**glycerophosphodiester phosphodiesterase (glpQ) in Pseudomonas aeruginosa [Q9I6E6]**

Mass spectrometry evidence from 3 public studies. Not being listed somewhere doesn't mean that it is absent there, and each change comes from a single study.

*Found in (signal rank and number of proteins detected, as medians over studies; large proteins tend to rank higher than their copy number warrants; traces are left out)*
  cultured cells | rank 1700 of 3900 (1 study)
  cultured cells (Pseudomonas aeruginosa with Pseudomonas phage WCHPA-P1) | rank 2300 of 3400 (1 study)

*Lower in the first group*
  Pseudomonas aeruginosa UCBPP-PA14 cells in MOPS minimal medium; nutrient-replete growth vs 48 h nitrogen starvation: 2-fold (n=4)